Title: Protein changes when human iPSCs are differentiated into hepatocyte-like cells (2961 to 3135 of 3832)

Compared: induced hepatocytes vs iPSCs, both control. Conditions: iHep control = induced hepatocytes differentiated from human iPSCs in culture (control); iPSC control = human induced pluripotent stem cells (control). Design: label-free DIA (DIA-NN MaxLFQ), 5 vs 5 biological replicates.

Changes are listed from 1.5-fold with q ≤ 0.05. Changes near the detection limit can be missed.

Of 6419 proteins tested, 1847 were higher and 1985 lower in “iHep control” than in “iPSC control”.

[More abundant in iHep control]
- LEFTY2 Left-right determination factor 2: 1.8×
- TMEM134 Transmembrane protein 134: 1.8×
- CCDC90B Coiled-coil domain-containing protein 90B, mitochondrial: 1.8×
- PPIF Peptidyl-prolyl cis-trans isomerase F, mitochondrial: 1.8×
- PCYT1A Choline-phosphate cytidylyltransferase A: 1.8×
- ME2 NAD-dependent malic enzyme, mitochondrial: 1.8×
- DUSP3 Dual specificity protein phosphatase 3: 1.8×
- PRKRA Interferon-inducible double-stranded RNA-dependent protein kinase activator A: 1.8×
- CERS2 Ceramide synthase 2: 1.8×
- UFL1 E3 UFM1-protein ligase 1: 1.8×
- GOLGA3 Golgin subfamily A member 3: 1.8×
- OSBP Oxysterol-binding protein 1: 1.8×
- TES Testin: 1.8×
- MERTK Tyrosine-protein kinase Mer: 1.8×
- PITRM1 Presequence protease, mitochondrial: 1.8×
- SUSD2 Sushi domain-containing protein 2: 1.8×
- SSR4 Translocon-associated protein subunit delta: 1.8×
- KYAT3 Kynurenine--oxoglutarate transaminase 3: 1.8×
- APMAP Adipocyte plasma membrane-associated protein: 1.8×
- APPL1 DCC-interacting protein 13-alpha: 1.8×
- MGAT1 Alpha-1,3-mannosyl-glycoprotein 2-beta-N-acetylglucosaminyltransferase: 1.8×
- SCO2 Protein SCO2 homolog, mitochondrial: 1.8×
- LAMTOR5 Ragulator complex protein LAMTOR5: 1.8×
- FAM20B Glycosaminoglycan xylosylkinase: 1.8×
- LACTB2 Endoribonuclease LACTB2: 1.8×
- DCAF8 DDB1- and CUL4-associated factor 8: 1.8×
- HAGH Hydroxyacylglutathione hydrolase, mitochondrial: 1.8×
- DDRGK1 DDRGK domain-containing protein 1: 1.8×
- CDH1 Cadherin-1: 1.8×
- RAB1B Ras-related protein Rab-1B: 1.8×
- RABEP2 Rab GTPase-binding effector protein 2: 1.8×
- GCAT 2-amino-3-ketobutyrate coenzyme A ligase, mitochondrial: 1.8×
- ALDH18A1 Delta-1-pyrroline-5-carboxylate synthase: 1.8×
- TMEM30A Cell cycle control protein 50A: 1.8×
- SEC16A Protein transport protein Sec16A: 1.8×
- ASAP1 Arf-GAP with SH3 domain, ANK repeat and PH domain-containing protein 1: 1.8×
- XPNPEP3 Xaa-Pro aminopeptidase 3: 1.8×
- CUTA Protein CutA: 1.8×
- KIAA2013 Uncharacterized protein KIAA2013: 1.8×
- SFXN5 Sideroflexin-5: 1.8×
- HNRNPA3 Heterogeneous nuclear ribonucleoprotein A3: 1.8×
- BCL2L13 Bcl-2-like protein 13: 1.8×
- MAN2A1 Alpha-mannosidase 2: 1.8×
- MTM1 Myotubularin: 1.8×
- SLC25A10 Mitochondrial dicarboxylate carrier: 1.8×
- QDPR Dihydropteridine reductase: 1.8×
- RAB11FIP4 Rab11 family-interacting protein 4: 1.8×
- DDB2 DNA damage-binding protein 2: 1.8×
- SLC27A1 Long-chain fatty acid transport protein 1: 1.8×
- FAM114A2 Protein FAM114A2: 1.8×
- VDAC2 Non-selective voltage-gated ion channel VDAC2: 1.8×
- ARF1 ADP-ribosylation factor 1: 1.8×
- SLC27A4 Long-chain fatty acid transport protein 4: 1.8×
- AGK Acylglycerol kinase, mitochondrial: 1.8×
- MCF2L Guanine nucleotide exchange factor DBS: 1.8×
- MAP3K20 Mitogen-activated protein kinase kinase kinase 20: 1.8×
- AK2 Adenylate kinase 2, mitochondrial: 1.8×
- BAIAP2L1 BAR/IMD domain-containing adapter protein 2-like 1: 1.8×
- LIMS1 LIM and senescent cell antigen-like-containing domain protein 1: 1.8×
- CCNY Cyclin-Y: 1.8×
- NPEPL1 Probable aminopeptidase NPEPL1: 1.8×
- TWF1 Twinfilin-1: 1.8×
- PPP1R9B Neurabin-2: 1.8×
- RGP1 RAB6A-GEF complex partner protein 2: 1.8×
- MIA2 Melanoma inhibitory activity protein 2: 1.8×
- LNPEP Leucyl-cystinyl aminopeptidase: 1.8×
- CMC2 COX assembly mitochondrial protein 2 homolog: 1.8×
- KIAA1217 Sickle tail protein homolog: 1.8×
- KLHL22 Kelch-like protein 22: 1.8×
- PRKAR2A cAMP-dependent protein kinase type II-alpha regulatory subunit: 1.8×
- CALM1/CALM2/CALM3 Calmodulin-1: 1.8×
- AP1B1 AP-1 complex subunit beta-1: 1.8×
- CTNND1 Catenin delta-1: 1.8×
- STAT2 Signal transducer and activator of transcription 2: 1.8×
- SCCPDH Saccharopine dehydrogenase-like oxidoreductase: 1.8×
- DST Dystonin: 1.8×
- DDI2 Protein DDI1 homolog 2: 1.8×
- NHERF1 Na(+)/H(+) exchange regulatory cofactor NHE-RF1: 1.8×
- PIR Pirin: 1.8×
- CDIPT CDP-diacylglycerol--inositol 3-phosphatidyltransferase: 1.8×
- CTNNB1 Catenin beta-1: 1.8×
- GATD1 Glutamine amidotransferase-like class 1 domain-containing protein 1: 1.8×
- MTMR10 Myotubularin-related protein 10: 1.8×
- YIPF4 Protein YIPF4: 1.8×
- WASL Actin nucleation-promoting factor WASL: 1.8×
- PIAS3 E3 SUMO-protein ligase PIAS3: 1.8×
- CD151 CD151 antigen: 1.8×
- USP46 Ubiquitin carboxyl-terminal hydrolase 46: 1.8×

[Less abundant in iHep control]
- FGFR1 Fibroblast growth factor receptor 1: 1.7×
- CASKIN2 Caskin-2: 1.7×
- ARL2 ADP-ribosylation factor-like protein 2: 1.7×
- SPICE1 Spindle and centriole-associated protein 1: 1.7×
- HERC2 E3 ubiquitin-protein ligase HERC2: 1.7×
- USP28 Ubiquitin carboxyl-terminal hydrolase 28: 1.7×
- DHX16 Pre-mRNA-splicing factor ATP-dependent RNA helicase DHX16: 1.7×
- MLH1 DNA mismatch repair protein Mlh1: 1.7×
- TRIP6 Thyroid receptor-interacting protein 6: 1.7×
- MTG1 Mitochondrial ribosome-associated GTPase 1: 1.7×
- TXLNA Alpha-taxilin: 1.7×
- RPL29 Large ribosomal subunit protein eL29: 1.7×
- CAVIN1 Caveolae-associated protein 1: 1.7×
- CCT3 T-complex protein 1 subunit gamma: 1.7×
- ZFYVE26 Zinc finger FYVE domain-containing protein 26: 1.7×
- SUPT4H1 Transcription elongation factor SPT4: 1.7×
- CDC73 Parafibromin: 1.7×
- BRIX1 Ribosome biogenesis protein BRX1 homolog: 1.7×
- NEPRO Nucleolus and neural progenitor protein: 1.7×
- RPS15A Small ribosomal subunit protein uS8: 1.7×
- RPL19 Large ribosomal subunit protein eL19: 1.7×
- GSPT2 Eukaryotic peptide chain release factor GTP-binding subunit ERF3B: 1.7×
- CWF19L2 CWF19-like protein 2: 1.7×
- RFC2 Replication factor C subunit 2: 1.7×
- COP1 E3 ubiquitin-protein ligase COP1: 1.7×
- METTL17 Ribosome assembly protein METTL17, mitochondrial: 1.7×
- PRORP Mitochondrial ribonuclease P catalytic subunit: 1.7×
- FTH1 Ferritin heavy chain: 1.7×
- NUP214 Nuclear pore complex protein Nup214: 1.7×
- STIP1 Stress-induced-phosphoprotein 1: 1.7×
- EIF3A Eukaryotic translation initiation factor 3 subunit A: 1.7×
- COA1 Cytochrome c oxidase assembly factor 1 homolog: 1.7×
- RAD21 Double-strand-break repair protein rad21 homolog: 1.7×
- MEST Mesoderm-specific transcript homolog protein: 1.7×
- CDK17 Cyclin-dependent kinase 17: 1.7×
- PHF10 PHD finger protein 10: 1.7×
- EIF3I Eukaryotic translation initiation factor 3 subunit I: 1.7×
- ITM2C Integral membrane protein 2C: 1.7×
- FARSA Phenylalanine--tRNA ligase alpha subunit: 1.7×
- EIF3B Eukaryotic translation initiation factor 3 subunit B: 1.7×
- TAF2 Transcription initiation factor TFIID subunit 2: 1.7×
- DNAJB12 DnaJ homolog subfamily B member 12: 1.7×
- RPS3 Small ribosomal subunit protein uS3: 1.7×
- EIF3C Eukaryotic translation initiation factor 3 subunit C: 1.7×
- NOP14 Nucleolar protein 14: 1.7×
- IGFBP4 Insulin-like growth factor-binding protein 4: 1.7×
- DLG3 Disks large homolog 3: 1.7×
- RPS28 Small ribosomal subunit protein eS28: 1.7×
- SIN3B Paired amphipathic helix protein Sin3b: 1.7×
- CHD8 Chromodomain-helicase-DNA-binding protein 8: 1.7×
- STXBP6 Syntaxin-binding protein 6: 1.7×
- C8orf33 UPF0488 protein C8orf33: 1.7×
- GFUS GDP-L-fucose synthase: 1.7×
- TUSC3 Dolichyl-diphosphooligosaccharide--protein glycosyltransferase subunit TUSC3: 1.7×
- SLC9A1 Sodium/hydrogen exchanger 1: 1.7×
- VGLL4 Transcription cofactor vestigial-like protein 4: 1.7×
- UBN2 Ubinuclein-2: 1.7×
- POLR2B DNA-directed RNA polymerase II subunit RPB2: 1.7×
- THAP10 THAP domain-containing protein 10: 1.7×
- HNRNPUL1 Heterogeneous nuclear ribonucleoprotein U-like protein 1: 1.7×
- PA2G4 Proliferation-associated protein 2G4: 1.7×
- ENO2 Gamma-enolase: 1.7×
- LARP1B La-related protein 1B: 1.7×
- SMC3 Structural maintenance of chromosomes protein 3: 1.7×
- APBA3 Amyloid-beta A4 precursor protein-binding family A member 3: 1.7×
- RPS26 Small ribosomal subunit protein eS26: 1.7×
- TNPO1 Transportin-1: 1.7×
- MTREX Exosome RNA helicase MTR4: 1.7×
- TRMT61A tRNA (adenine(58)-N(1))-methyltransferase catalytic subunit TRMT61A: 1.7×
- AVEN Cell death regulator Aven: 1.7×
- CHST14 Carbohydrate sulfotransferase 14: 1.7×
- UBE2N Ubiquitin-conjugating enzyme E2 N: 1.7×
- FTSJ3 pre-rRNA 2'-O-ribose RNA methyltransferase FTSJ3: 1.7×
- MGA MAX gene-associated protein: 1.7×
- NUP62 Nuclear pore glycoprotein p62: 1.7×
- BTAF1 TATA-binding protein-associated factor 172: 1.7×
- ZNF878 Zinc finger protein 878: 1.7×
- SRSF2 Serine/arginine-rich splicing factor 2: 1.7×
- NUP37 Nucleoporin Nup37: 1.7×
- SHMT2 Serine hydroxymethyltransferase, mitochondrial: 1.7×
- TMA7 Translation machinery-associated protein 7: 1.7×
- COA4 Cytochrome c oxidase assembly factor 4 homolog, mitochondrial: 1.7×
- ZBTB40 Zinc finger and BTB domain-containing protein 40: 1.7×
- OSBPL1A Oxysterol-binding protein-related protein 1: 1.7×
- GLMN Glomulin: 1.7×
- SMARCD2 SWI/SNF-related matrix-associated actin-dependent regulator of chromatin subfamily D member 2: 1.7×
- NAA25 N-alpha-acetyltransferase 25, NatB auxiliary subunit: 1.7×